## Proteome of control rat hippocampal–entorhinal brain slices kept 8 h in normal medium [1-244 of 6833]

Acute brain slices containing hippocampus and entorhinal cortex were cut from Wistar rats and kept for eight hours in artificial cerebrospinal fluid containing the normal amount of magnesium. These slices serve as controls for a model of status epilepticus, in which removing magnesium relieves the block of NMDA-type glutamate receptors and triggers continuous seizure-like discharges. The slices were snap-frozen and their whole protein content was measured.

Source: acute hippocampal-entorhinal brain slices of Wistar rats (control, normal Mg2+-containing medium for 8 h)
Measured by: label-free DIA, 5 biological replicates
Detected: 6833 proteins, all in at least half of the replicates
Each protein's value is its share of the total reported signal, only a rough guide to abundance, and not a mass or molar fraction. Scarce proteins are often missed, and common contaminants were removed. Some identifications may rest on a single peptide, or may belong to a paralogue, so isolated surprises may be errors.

Rank,Symbol,Name,Amount (ppm),Found in
1,Tuba1a,Tubulin alpha-1A chain,37000,5/5
2,Mbp,Myelin basic protein,27000,5/5
3,Actb,"Actin, cytoplasmic 1",23000,5/5
4,Plp1,Myelin proteolipid protein,20000,5/5
5,Tubb5,Tubulin beta-5 chain,18000,5/5
6,Gapdh,Glyceraldehyde-3-phosphate dehydrogenase,10000,5/5
7,Atp1a1,Sodium/potassium-transporting ATPase subunit alpha-1,9300,5/5
8,Atp5f1a,"ATP synthase F(1) complex subunit alpha, mitochondrial",8200,5/5
9,Q4QQV0,Tubulin beta chain,7800,5/5
10,H4c2,Histone H4,7600,5/5
11,Tuba4a,Tubulin alpha-4A chain,7400,5/5
12,Dpysl2,Dihydropyrimidinase-related protein 2,7100,5/5
13,Tubb2a,Tubulin beta-2A chain,6400,5/5
14,Tubb4b,Tubulin beta-4B chain,6000,5/5
15,Atp1a2,Sodium/potassium-transporting ATPase subunit alpha-2,6000,5/5
16,Ywhab,14-3-3 protein beta/alpha,5900,5/5
17,Slc25a4,ADP/ATP translocase 1,5800,5/5
18,Atp1b1,Sodium/potassium-transporting ATPase subunit beta-1,5800,5/5
19,Slc25a5,ADP/ATP translocase 2,5700,5/5
20,Pkm,Pyruvate kinase PKM,5600,5/5
21,Ckb,Creatine kinase B-type,5300,5/5
22,Cfl1,Cofilin-1,4600,5/5
23,Cnp,"2',3'-cyclic-nucleotide 3'-phosphodiesterase",4400,5/5
24,Atp5f1b,"ATP synthase F(1) complex catalytic subunit beta, mitochondrial",4200,5/5
25,AABR07021573.2,"Similar to Actin, cytoplasmic 2 (Gamma-actin)",4000,5/5
26,Camk2a,Calcium/calmodulin-dependent protein kinase type II subunit alpha,3900,5/5
27,H2aj,Histone H2A.J,3800,5/5
28,Actg1,"Actin, cytoplasmic 2",3800,5/5
29,Hspa8,Heat shock cognate 71 kDa protein,3800,5/5
30,Ldha,L-lactate dehydrogenase A chain,3700,5/5
31,Ywhaz,14-3-3 protein zeta/delta,3700,5/5
32,Hsp90ab1,Heat shock protein HSP 90-beta,3600,5/5
33,Slc1a2,Excitatory amino acid transporter 2,3500,5/5
34,Vdac1,Non-selective voltage-gated ion channel VDAC1,3400,5/5
35,Mdh2,"Malate dehydrogenase, mitochondrial",3400,5/5
36,Eef1a1,Elongation factor 1-alpha 1,3300,5/5
37,Mdh1,"Malate dehydrogenase, cytoplasmic",3300,5/5
38,Gnb2,Guanine nucleotide-binding protein G(I)/G(S)/G(T) subunit beta-2,3300,5/5
39,ENSRNOG00000066901,Histone H2B,3300,5/5
40,Rps27a,Ubiquitin-ribosomal protein eS31 fusion protein,3200,5/5
41,Ckmt1,"Creatine kinase U-type, mitochondrial",3100,5/5
42,Camk2b,Calcium/calmodulin-dependent protein kinase type II subunit beta,3000,5/5
43,Eno1,Alpha-enolase,3000,5/5
44,Ppia,Peptidyl-prolyl cis-trans isomerase A,3000,5/5
45,Aldoa,Fructose-bisphosphate aldolase A,2900,5/5
46,Gnao1,Guanine nucleotide-binding protein G(o) subunit alpha,2900,5/5
47,Thy1,Thy-1 membrane glycoprotein,2800,5/5
48,Gpm6a,Neuronal membrane glycoprotein M6-a,2800,5/5
49,Calm1/Calm2/Calm3,Calmodulin-1,2800,5/5
50,Basp1,Brain acid soluble protein 1,2700,5/5
51,Pebp1,Phosphatidylethanolamine-binding protein 1,2500,5/5
52,Dnm1,Dynamin-1,2500,5/5
53,Hbb,Hemoglobin subunit beta-1,2500,5/5
54,Atp1a3,Sodium/potassium-transporting ATPase subunit alpha-3,2400,5/5
55,Dpysl3,Dihydropyrimidinase-related protein 3,2400,5/5
56,Eno2,Gamma-enolase,2400,5/5
57,Arf1,ADP-ribosylation factor 1,2400,5/5
58,Syp,Synaptophysin,2300,5/5
59,Syt1,Synaptotagmin-1,2300,5/5
60,Slc1a3,Excitatory amino acid transporter 1,2300,5/5
61,Susd2,Sushi domain-containing 2,2200,5/5
62,Ywhag,14-3-3 protein gamma,2200,5/5
63,Gnb1,Guanine nucleotide-binding protein G(I)/G(S)/G(T) subunit beta-1,2200,5/5
64,Slc25a3,Solute carrier family 25 member 3,2100,5/5
65,Vdac2,Non-selective voltage-gated ion channel VDAC2,2100,5/5
66,Tpi1,Triosephosphate isomerase,2100,5/5
67,Got2,"Aspartate aminotransferase, mitochondrial",2100,5/5
68,Mapt,Microtubule-associated protein,2000,5/5
69,Ywhae,14-3-3 protein epsilon,2000,5/5
70,Pgk1,Phosphoglycerate kinase 1,2000,5/5
71,Gfap,Glial fibrillary acidic protein,2000,5/5
72,Cs,"Citrate synthase, mitochondrial",2000,5/5
73,B4F7C2,Tubulin beta chain,2000,5/5
74,Nsf,Vesicle-fusing ATPase,1900,5/5
75,Q00715,Histone H2B type 1,1900,5/5
76,Stxbp1,Syntaxin-binding protein 1,1900,5/5
77,Hk1,Hexokinase-1,1900,5/5
78,Glul,Glutamine synthetase,1800,5/5
79,Sncb,Beta-synuclein,1800,5/5
80,Ina,Alpha-internexin,1800,5/5
81,Ldhb,L-lactate dehydrogenase B chain,1800,5/5
82,Syn1,Synapsin-1,1800,5/5
83,M0R7H7,Gp_dh_N domain-containing protein,1800,5/5
84,Nme2,Nucleoside diphosphate kinase B,1800,5/5
85,Hpca,Neuron-specific calcium-binding protein hippocalcin,1800,5/5
86,Ywhah,14-3-3 protein eta,1800,5/5
87,Trap1,"Heat shock protein 75 kDa, mitochondrial",1700,5/5
88,H3-3b,Histone H3.3,1700,5/5
89,Mif,Macrophage migration inhibitory factor,1700,5/5
90,B2RZD6,Ndufa4 protein,1700,5/5
91,Acta2,"Actin, aortic smooth muscle",1700,5/5
92,Pgam1,Phosphoglycerate mutase 1,1700,5/5
93,Sod1,Superoxide dismutase [Cu-Zn],1700,5/5
94,Pdha1,"Pyruvate dehydrogenase E1 component subunit alpha, somatic form, mitochondrial",1700,5/5
95,Hspe1,"10 kDa heat shock protein, mitochondrial",1700,5/5
96,Syn2,Synapsin-2,1600,5/5
97,A0A8I6A8X0,Cytochrome c oxidase subunit,1600,5/5
98,Vamp3,Vesicle-associated membrane protein 3,1600,5/5
99,Htatip2,HIV-1 Tat interactive protein 2,1600,5/5
100,Atp5pb,"ATP synthase peripheral stalk subunit b, mitochondrial",1600,5/5
101,Cltc,Clathrin heavy chain 1,1600,5/5
102,Vsnl1,Visinin-like protein 1,1500,5/5
103,Gdi1,Rab GDP dissociation inhibitor alpha,1500,5/5
104,Atp6v1b2,"V-type proton ATPase subunit B, brain isoform",1500,5/5
105,Got1,"Aspartate aminotransferase, cytoplasmic",1500,5/5
106,Atp6v1e1,V-type proton ATPase subunit E 1,1500,5/5
107,Ppp3cb,Serine/threonine-protein phosphatase 2B catalytic subunit beta isoform,1500,5/5
108,Ncam1,Neural cell adhesion molecule 1,1500,5/5
109,Prdx5,"Peroxiredoxin-5, mitochondrial",1400,5/5
110,Nefl,Neurofilament light polypeptide,1400,5/5
111,Atp6v0a1,V-type proton ATPase 116 kDa subunit a 1,1400,5/5
112,Stx1b,Syntaxin-1B,1400,5/5
113,H1f2,"H1.2 linker histone, cluster member",1400,5/5
114,Tubb3,Tubulin beta-3 chain,1400,5/5
115,Idh3a,"Isocitrate dehydrogenase [NAD] subunit alpha, mitochondrial",1400,5/5
116,Aco2,"Aconitate hydratase, mitochondrial",1400,5/5
117,Aldoc,Fructose-bisphosphate aldolase C,1400,5/5
118,Uchl1,Ubiquitin carboxyl-terminal hydrolase isozyme L1,1400,5/5
119,Cox4i1,"Cytochrome c oxidase subunit 4 isoform 1, mitochondrial",1400,5/5
120,Prdx6,Peroxiredoxin-6,1400,5/5
121,Map2,Microtubule-associated protein 2,1400,5/5
122,Rac1,Ras-related C3 botulinum toxin substrate 1,1400,5/5
123,Crmp1,Dihydropyrimidinase-related protein 1,1400,5/5
124,Syngr1,Synaptogyrin-1,1300,5/5
125,Mog,Myelin-oligodendrocyte glycoprotein,1300,5/5
126,Uqcrc2,"Cytochrome b-c1 complex subunit 2, mitochondrial",1300,5/5
127,LOC120096209,Glyceraldehyde-3-phosphate dehydrogenase-like,1300,5/5
128,Tubb2b,Tubulin beta-2B chain,1300,5/5
129,Atp5mf,"ATP synthase F(0) complex subunit f, mitochondrial",1300,5/5
130,Ppia-ps13,Peptidyl-prolyl cis-trans isomerase,1300,5/5
131,Snap91,Clathrin coat assembly protein AP180,1300,5/5
132,Atp6v1a,H(+)-transporting two-sector ATPase,1300,5/5
133,Snca,Alpha-synuclein,1300,5/5
134,Gdi2,Rab GDP dissociation inhibitor beta,1300,5/5
135,Ncdn,Neurochondrin,1300,5/5
136,Uqcrc1,"Cytochrome b-c1 complex subunit 1, mitochondrial",1200,5/5
137,Slc25a11,Mitochondrial 2-oxoglutarate/malate carrier protein,1200,5/5
138,Vim,Vimentin,1200,5/5
139,Ndufs1,"NADH-ubiquinone oxidoreductase 75 kDa subunit, mitochondrial",1200,5/5
140,Ywhaq,14-3-3 protein theta,1200,5/5
141,A0A8I5Y5E8,Actin-related protein 2/3 complex subunit 4,1100,5/5
142,Pcp4,Calmodulin regulator protein PCP4,1100,5/5
143,Sh3gl1,Endophilin-A2,1100,5/5
144,Hpcal4,Hippocalcin-like protein 4,1100,5/5
145,A0A0G2K0I6,Cadherin-5,1100,4/5
146,Atp5f1c,"ATP synthase F(1) complex subunit gamma, mitochondrial",1100,5/5
147,Abat,"4-aminobutyrate aminotransferase, mitochondrial",1100,5/5
148,Vdac3,Non-selective voltage-gated ion channel VDAC3,1100,5/5
149,Ppp3ca,Protein phosphatase 3 catalytic subunit alpha,1100,5/5
150,Opcml,Opioid-binding protein/cell adhesion molecule,1000,5/5
151,Atp2b4,Plasma membrane calcium-transporting ATPase 4,1000,5/5
152,Nup85,Nuclear pore complex protein Nup85,1000,5/5
153,Atp5me,"ATP synthase F(0) complex subunit e, mitochondrial",1000,5/5
154,Mag,Myelin-associated glycoprotein,1000,5/5
155,Nefm,Neurofilament medium polypeptide,1000,5/5
156,Atp5po,"ATP synthase peripheral stalk subunit OSCP, mitochondrial",1000,5/5
157,Hspd1,"60 kDa heat shock protein, mitochondrial",1000,5/5
158,Atp5pd,"ATP synthase peripheral stalk subunit d, mitochondrial",1000,5/5
159,Cycs,"Cytochrome c, somatic",1000,5/5
160,Tppp,Tubulin polymerization-promoting protein,990,5/5
161,Dlat,"Dihydrolipoyllysine-residue acetyltransferase component of pyruvate dehydrogenase complex, mitochondrial",990,5/5
162,Rab3a,Ras-related protein Rab-3A,990,5/5
163,S100b,Protein S100-B,980,5/5
164,Cplx2,Complexin-2,970,5/5
165,Fmnl2,Formin-like 2,970,5/5
166,LOC120094308,NADH dehydrogenase [ubiquinone] 1 beta subcomplex subunit 4,960,5/5
167,Hnrnpa2b1,Heterogeneous nuclear ribonucleoproteins A2/B1,950,5/5
168,Septin7,Septin-7,950,5/5
169,A0A8I5ZWK4,Gp_dh_C domain-containing protein,950,5/5
170,Map1a,Microtubule-associated protein 1A,950,5/5
171,Ckm,Creatine kinase M-type,940,5/5
172,Pacsin1,Protein kinase C and casein kinase substrate in neurons protein 1,940,5/5
173,Trim55,Tripartite motif-containing protein 55,940,5/5
174,Syngr3,Synaptogyrin 3,930,5/5
175,Atp6v0d1,ATPase H+-transporting V0 subunit D1,930,5/5
176,Cox6c2,Cytochrome c oxidase subunit 6C-2,930,5/5
177,Rtn1,Reticulon-1,920,5/5
178,A0A8I5Y7M6,NADH dehydrogenase [ubiquinone] 1 beta subcomplex subunit 4,920,5/5
179,Glud1,"Glutamate dehydrogenase 1, mitochondrial",920,5/5
180,Prdx2,Peroxiredoxin-2,900,5/5
181,Ap2a1,AP-2 complex subunit alpha,900,5/5
182,Slc25a22,Mitochondrial glutamate carrier 1,900,5/5
183,Rab3d,GTP-binding protein Rab-3D,900,5/5
184,Rap1b,Ras-related protein Rap-1b,890,5/5
185,Serac1,Serine active site-containing 1,890,5/5
186,Sec11a,Signal peptidase complex catalytic subunit SEC11A,890,5/5
187,Clta,Clathrin light chain A,890,5/5
188,Sptan1,"Spectrin alpha chain, non-erythrocytic 1",890,5/5
189,Hsp90aa1,Heat shock protein HSP 90-alpha,880,5/5
190,Gda,Guanine deaminase,880,5/5
191,Slc25a12,"Electrogenic aspartate/glutamate antiporter SLC25A12, mitochondrial",880,5/5
192,Q63011,Zero beta-globin,880,5/5
193,Stmn1,Stathmin,880,5/5
194,Scamp5,Secretory carrier-associated membrane protein 5,880,5/5
195,Arhgdia,Rho GDP-dissociation inhibitor 1,870,5/5
196,Sptbn1,Spectrin beta chain,860,5/5
197,Sirt2,NAD-dependent protein deacetylase sirtuin-2,850,5/5
198,Nptn,Neuroplastin,840,5/5
199,Uba1,Ubiquitin-like modifier-activating enzyme 1,840,5/5
200,Ndufv2,"NADH dehydrogenase [ubiquinone] flavoprotein 2, mitochondrial",830,5/5
201,Gpi,Glucose-6-phosphate isomerase,830,5/5
202,Fscn1,Fascin,820,5/5
203,Pdhb,"Pyruvate dehydrogenase E1 component subunit beta, mitochondrial",820,5/5
204,Acot7,Cytosolic acyl coenzyme A thioester hydrolase,820,5/5
205,Tufm,"Elongation factor Tu, mitochondrial",820,5/5
206,Man1c1,"alpha-1,2-Mannosidase",810,5/5
207,Atp5f1d,"ATP synthase F(1) complex subunit delta, mitochondrial",810,5/5
208,Ube2n,Ubiquitin-conjugating enzyme E2 N,810,5/5
209,Cspg4,Chondroitin sulfate proteoglycan 4,810,5/5
210,Ap2a2,AP-2 complex subunit alpha-2,810,5/5
211,Ndufa9,"NADH dehydrogenase [ubiquinone] 1 alpha subcomplex subunit 9, mitochondrial",800,5/5
212,Snap25,Synaptosomal-associated protein 25,800,5/5
213,Uqcrfs1,"Cytochrome b-c1 complex subunit Rieske, mitochondrial",790,5/5
214,Sv2a,Synaptic vesicle glycoprotein 2A,790,5/5
215,Pygl,"Glycogen phosphorylase, liver form",790,5/5
216,Arhgef11,Rho guanine nucleotide exchange factor 11,790,5/5
217,Vamp2,Vesicle-associated membrane protein 2,790,5/5
218,Ndufa13,NADH dehydrogenase [ubiquinone] 1 alpha subcomplex subunit 13,790,5/5
219,Dld,"Dihydrolipoyl dehydrogenase, mitochondrial",780,5/5
220,Mal2,MAL2A,780,5/5
221,Cntn1,Contactin-1,780,5/5
222,Gap43,Neuromodulin,780,5/5
223,Ca2,Carbonic anhydrase 2,770,5/5
224,Tmsb4x,Thymosin beta-4,760,5/5
225,Uqcrh,"Cytochrome b-c1 complex subunit 6, mitochondrial",760,5/5
226,Abcb6,ATP-binding cassette sub-family B member 6,760,5/5
227,Pygb,"Glycogen phosphorylase, brain form",760,5/5
228,Gnai2,Guanine nucleotide-binding protein G(i) subunit alpha-2,760,5/5
229,Rac2,Rac family small GTPase 2,750,5/5
230,Ddt,D-dopachrome decarboxylase,750,5/5
231,Sh3gl2,Endophilin-A1,740,5/5
232,Ndrg2,Protein NDRG2,740,5/5
233,Dstn,Destrin,730,5/5
234,Hspa12a,Heat shock protein family A (Hsp70) member 12A,730,5/5
235,Cadm2,Cell adhesion molecule 2,730,5/5
236,Arpc1a,Actin-related protein 2/3 complex subunit 1A,730,5/5
237,Amph,Amphiphysin,720,5/5
238,Tbc1d10b,"TBC1 domain family, member 10b",720,5/5
239,Rtn3,Reticulon-3,710,5/5
240,Ube2v2,Ubiquitin-conjugating enzyme E2 variant 2,710,5/5
241,Pfkm,"ATP-dependent 6-phosphofructokinase, muscle type",700,5/5
242,Prdx1,Peroxiredoxin-1,700,5/5
243,Stx1a,Syntaxin-1A,700,5/5
244,Gstm1,Glutathione S-transferase Mu 1,690,5/5

Tubulins and actin lead the list, together with the myelin proteins MBP, PLP1 and CNP from the white matter in the slice. The sodium/potassium pump subunits, ATP synthase, ADP/ATP translocases and the brain and mitochondrial creatine kinases also rank highly, which reflects the high energy demand of neural tissue. Values are shares of the total protein signal, not absolute amounts.